# PF3D7_1251100 (Uncharacterized protein) in Plasmodium falciparum

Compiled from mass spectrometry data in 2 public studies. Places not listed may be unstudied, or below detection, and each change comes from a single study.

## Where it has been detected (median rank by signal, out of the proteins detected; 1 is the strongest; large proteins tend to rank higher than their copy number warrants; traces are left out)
  asexual blood stage (Plasmodium falciparum with Homo sapiens) | no. 3200 of 5900 (1 study)
  gametocytes | no. 2900 of 4300 (1 study)

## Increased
  Plasmodium falciparum IGP2 gametocytes in cultured human red blood cells; DPL deletion vs wild type, day 6: 1.6× (n=4)
  Plasmodium falciparum IGP2 gametocytes in cultured human red blood cells; DPL deletion vs wild type, day 9: 1.9× (n=4)
  Plasmodium falciparum IGP2 gametocytes in cultured human red blood cells; DPL deletion vs wild type, day 12: 2× (n=4)